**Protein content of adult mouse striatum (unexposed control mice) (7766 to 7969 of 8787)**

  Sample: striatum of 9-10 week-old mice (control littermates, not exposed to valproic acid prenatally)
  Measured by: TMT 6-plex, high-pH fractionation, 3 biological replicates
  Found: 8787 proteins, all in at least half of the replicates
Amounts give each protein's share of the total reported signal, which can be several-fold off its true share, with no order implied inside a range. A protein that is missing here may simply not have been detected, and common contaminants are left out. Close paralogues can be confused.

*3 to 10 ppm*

| Gene | Name |
| --- | --- |
| Abcc3 | ATP-binding cassette sub-family C member 3 |
| Abcd4 | Lysosomal cobalamin transporter ABCD4 |
| Abtb2 | Ankyrin repeat and BTB/POZ domain-containing protein 2 |
| Actmap | Actin maturation protease |
| Adam19 | Disintegrin and metalloproteinase domain-containing protein 19 |
| Adra2a | Alpha-2A adrenergic receptor |
| Akr1c6 | Estradiol 17 beta-dehydrogenase 5 |
| Alg12 | Dol-P-Man:Man(7)GlcNAc(2)-PP-Dol alpha-1,6-mannosyltransferase |
| Alg8 | Dolichyl pyrophosphate Glc1Man9GlcNAc2 alpha-1,3-glucosyltransferase |
| Ankrd54 | Ankyrin repeat domain-containing protein 54 |
| Ap4s1 | AP-4 complex subunit sigma-1 |
| Apbb3 | Amyloid-beta A4 precursor protein-binding family B member 3 |
| Arfrp1 | ADP-ribosylation factor-related protein 1 |
| Arhgap42 | Rho GTPase-activating protein 42 |
| Ascc2 | Activating signal cointegrator 1 complex subunit 2 |
| Atm | Serine-protein kinase ATM |
| Axl | Tyrosine-protein kinase receptor UFO |
| Bbln | Bublin coiled-coil protein |
| Bloc1s3 | Biogenesis of lysosome-related organelles complex 1 subunit 3 |
| Btbd3 | BTB/POZ domain-containing protein 3 |
| Carnmt1 | Carnosine N-methyltransferase |
| Cartpt | Cocaine- and amphetamine-regulated transcript protein |
| Cbll1 | E3 ubiquitin-protein ligase Hakai |
| Cbx8 | Chromobox protein homolog 8 |
| Ccdc158 | Coiled-coil domain-containing protein 158 |
| Ccdc8 | Coiled-coil domain-containing protein 8 homolog |
| Ccn3 | CCN family member 3 |
| Cd36 | Platelet glycoprotein 4 |
| Cd93 | Complement component C1q receptor |
| Cfap300 | Cilia- and flagella-associated protein 300 |
| Cfap74 | Cilia- and flagella-associated protein 74 |
| Chd1l | Chromodomain-helicase-DNA-binding protein 1-like |
| Chd9 | Chromodomain-helicase-DNA-binding protein 9 |
| Chst1 | Carbohydrate sulfotransferase 1 |
| Cnep1r1 | Nuclear envelope phosphatase-regulatory subunit 1 |
| Cox11 | Cytochrome c oxidase assembly protein COX11, mitochondrial |
| Cradd | Death domain-containing protein CRADD |
| Ctsl | Procathepsin L |
| Cyp2d26 | Cytochrome P450 2D26 |
| Cyp4f14 | Leukotriene-B4 omega-hydroxylase 3 |
| Dcaf17 | DDB1- and CUL4-associated factor 17 |
| Ddx4 | ATP-dependent RNA helicase DDX4 |
| Dennd6b | Protein DENND6B |
| Dnah8 | Dynein axonemal heavy chain 8 |
| Dnajc1 | DnaJ homolog subfamily C member 1 |
| Dnajc24 | DnaJ homolog subfamily C member 24 |
| Ebag9 | Receptor-binding cancer antigen expressed on SiSo cells |
| Echdc3 | Enoyl-CoA hydratase domain-containing protein 3, mitochondrial |
| Eif1ax | Eukaryotic translation initiation factor 1A, X-chromosomal |
| Elf2 | ETS-related transcription factor Elf-2 |
| Ercc8 | DNA excision repair protein ERCC-8 |
| Esrra | Steroid hormone receptor ERR1 |
| Exosc5 | Exosome complex component RRP46 |
| Fads3 | Fatty acid desaturase 3 |
| Fam221a | Protein FAM221A |
| Fam3a | Protein FAM3A |
| Fam53c | Protein FAM53C |
| Fbln1 | Fibulin-1 |
| Fbxo33 | F-box only protein 33 |
| Fbxo45 | F-box/SPRY domain-containing protein 1 |
| Fgf11 | Fibroblast growth factor 11 |
| Foxo3 | Forkhead box protein O3 |
| Frzb | Secreted frizzled-related protein 3 |
| Fstl4 | Follistatin-related protein 4 |
| Ftsj1 | tRNA (cytidine(32)/guanosine(34)-2'-O)-methyltransferase |
| Fuom | Fucose mutarotase |
| Fyb1 | FYN-binding protein 1 |
| Gabarap | Gamma-aminobutyric acid receptor-associated protein |
| Gemin2 | Gem-associated protein 2 |
| Gpatch2 | G patch domain-containing protein 2 |
| Gpn2 | GPN-loop GTPase 2 |
| Gpr151 | G-protein coupled receptor 151 protein |
| Gpr26 | G-protein coupled receptor 26 |
| Gsdmd | Gasdermin-D |
| Gse1 | Genetic suppressor element 1 |
| Gtf2h1 | General transcription factor IIH subunit 1 |
| H2aj | Histone H2A.J |
| Hif1an | Hypoxia-inducible factor 1-alpha inhibitor |
| Hpgds | Hematopoietic prostaglandin D synthase |
| Hsf1 | Heat shock factor protein 1 |
| Hydin | Hydrocephalus-inducing protein |
| Ift27 | Intraflagellar transport protein 27 homolog |
| Igfbp2 | Insulin-like growth factor-binding protein 2 |
| Inka2 | PAK4-inhibitor INKA2 |
| Irak4 | Interleukin-1 receptor-associated kinase 4 |
| Itih2 | Inter-alpha-trypsin inhibitor heavy chain H2 |
| Jund | Transcription factor JunD |
| Kiaa1210 | Acrosomal protein KIAA1210 |
| Kiaa1328 | Protein hinderin |
| Kif26b | Kinesin-like protein KIF26B |
| Lama3 | Laminin subunit alpha-3 |
| Lims2 | LIM and senescent cell antigen-like-containing domain protein 2 |
| Lmo4 | LIM domain transcription factor LMO4 |
| Ly75 | Lymphocyte antigen 75 |
| Mafg | Transcription factor MafG |
| Man2a1 | Alpha-mannosidase 2 |
| Mapk12 | Mitogen-activated protein kinase 12 |
| Marchf7 | E3 ubiquitin-protein ligase MARCHF7 |
| Mcts2 | Malignant T-cell-amplified sequence 2 |
| Med27 | Mediator of RNA polymerase II transcription subunit 27 |
| Mef2c | Myocyte-specific enhancer factor 2C |
| Mettl5 | rRNA N(6)-adenosine-methyltransferase METTL5 |
| Mga | MAX gene-associated protein |
| Micu2 | Calcium uptake protein 2, mitochondrial |
| Mif4gd | MIF4G domain-containing protein |
| Mmp16 | Matrix metalloproteinase-16 |
| Mn1 | Transcriptional activator MN1 |
| Mospd3 | Motile sperm domain-containing protein 3 |
| Mtnap1 | Mitochondrial nucleoid-associated protein 1 |
| Mturn | Maturin |
| N4bp2l2 | NEDD4-binding protein 2-like 2 |
| Ndufa4l2 | NADH dehydrogenase [ubiquinone] 1 alpha subcomplex subunit 4-like 2 |
| Nek3 | Serine/threonine-protein kinase Nek3 |
| Nemp1 | Nuclear envelope integral membrane protein 1 |
| Nkd1 | Protein naked cuticle homolog 1 |
| Nol9 | Polynucleotide 5'-hydroxyl-kinase NOL9 |
| Nop10 | H/ACA ribonucleoprotein complex subunit 3 |
| Nudt4 | Diphosphoinositol polyphosphate phosphohydrolase 2 |
| Orc3 | Origin recognition complex subunit 3 |
| Pafah2 | Platelet-activating factor acetylhydrolase 2, cytoplasmic |
| Pard6b | Partitioning defective 6 homolog beta |
| Pcdh18 | Protocadherin 18 |
| Pex7 | Peroxisomal targeting signal 2 receptor |
| Phf8 | Histone lysine demethylase PHF8 |
| Plekhb2 | Pleckstrin homology domain-containing family B member 2 |
| Poc5 | Centrosomal protein POC5 |
| Poll | DNA polymerase lambda |
| Polr2j | DNA-directed RNA polymerase II subunit RPB11 |
| Pomgnt1 | Protein O-linked-mannose beta-1,2-N-acetylglucosaminyltransferase 1 |
| Pomt1 | Protein O-mannosyl-transferase 1 |
| Pou2f1 | POU domain, class 2, transcription factor 1 |
| Ptpro | Receptor-type tyrosine-protein phosphatase O |
| Pzp | Pregnancy zone protein |
| Q8VCE4 | Uncharacterized protein C9orf40 homolog |
| Qpct | Glutaminyl-peptide cyclotransferase |
| Rcbtb1 | RCC1 and BTB domain-containing protein 1 |
| Rffl | E3 ubiquitin-protein ligase rififylin |
| Rhoc | Rho-related GTP-binding protein RhoC |
| Ric1 | Guanine nucleotide exchange factor subunit RIC1 |
| Ripk2 | Receptor-interacting serine/threonine-protein kinase 2 |
| Rnaseh1 | Ribonuclease H1 |
| Rnf146 | E3 ubiquitin-protein ligase RNF146 |
| Rnf166 | E3 ubiquitin-protein ligase RNF166 |
| Rnf217 | E3 ubiquitin-protein ligase RNF217 |
| Rora | Nuclear receptor ROR-alpha |
| rp9 | Retinitis pigmentosa 9 protein homolog |
| Rpe | Ribulose-phosphate 3-epimerase |
| Rrp36 | Ribosomal RNA processing protein 36 homolog |
| Rsrc1 | Serine/Arginine-related protein 53 |
| Rubcn | Run domain Beclin-1-interacting and cysteine-rich domain-containing protein |
| Samd10 | Sterile alpha motif domain-containing protein 10 |
| Sclt1 | Sodium channel and clathrin linker 1 |
| Senp6 | Sentrin-specific protease 6 |
| Serf2 | Small EDRK-rich factor 2 |
| Serinc2 | Serine incorporator 2 |
| Setd6 | N-lysine methyltransferase SETD6 |
| Sfrp1 | Secreted frizzled-related protein 1 |
| Sgce | Epsilon-sarcoglycan |
| Shf | SH2 domain-containing adapter protein F |
| Shpk | Sedoheptulokinase |
| Six3 | Homeobox protein SIX3 |
| Slc17a5 | Sialin |
| Slc4a2 | Anion exchange protein 2 |
| Slc7a11 | Cystine/glutamate transporter |
| Snx24 | Sorting nexin-24 |
| Socs2 | Suppressor of cytokine signaling 2 |
| Sp100 | Nuclear autoantigen Sp-100 |
| Spry4 | Protein sprouty homolog 4 |
| Srek1ip1 | Protein SREK1IP1 |
| Ss18l1 | Calcium-responsive transactivator |
| Ssu72 | RNA polymerase II subunit A C-terminal domain phosphatase SSU72 |
| Syk | Tyrosine-protein kinase SYK |
| Syt14 | Synaptotagmin-14 |
| Tac1 | Protachykinin-1 |
| Taf1 | Transcription initiation factor TFIID subunit 1 |
| Taf9b | Transcription initiation factor TFIID subunit 9B |
| Tarbp2 | RISC-loading complex subunit TARBP2 |
| Tasp1 | Threonine aspartase 1 |
| Tcp11l2 | T-complex protein 11-like protein 2 |
| Tctn3 | Tectonic-3 |
| Tgfbi | Transforming growth factor-beta-induced protein ig-h3 |
| Tm7sf3 | Transmembrane 7 superfamily member 3 |
| Tmem147 | BOS complex subunit TMEM147 |
| Tmem234 | Transmembrane protein 234 |
| Tmem237 | Transmembrane protein 237 |
| Tmem9 | Proton-transporting V-type ATPase complex assembly regulator TMEM9 |
| Tmlhe | Trimethyllysine dioxygenase, mitochondrial |
| Tnfaip8 | Tumor necrosis factor alpha-induced protein 8 |
| Trem2 | Triggering receptor expressed on myeloid cells 2 |
| Triobp | TRIO and F-actin-binding protein |
| Trnp1 | TMF-regulated nuclear protein 1 |
| Trpc4ap | Short transient receptor potential channel 4-associated protein |
| Tyw3 | tRNA wybutosine-synthesizing protein 3 homolog |
| Ugt1a6 | UDP-glucuronosyltransferase 1A6 |
| Unc5d | Netrin receptor UNC5D |
| Vasn | Vasorin |
| Wnt9a | Protein Wnt-9a |
| Yipf5 | Protein YIPF5 |
| Zfand5 | AN1-type zinc finger protein 5 |
| Zfp54 | Zinc finger protein 54 |
| Zgpat | Zinc finger CCCH-type with G patch domain-containing protein |
| Znf277 | Zinc finger protein 277 |
| Znf48 | Zinc finger protein 48 |
| Znrf1 | E3 ubiquitin-protein ligase ZNRF1 |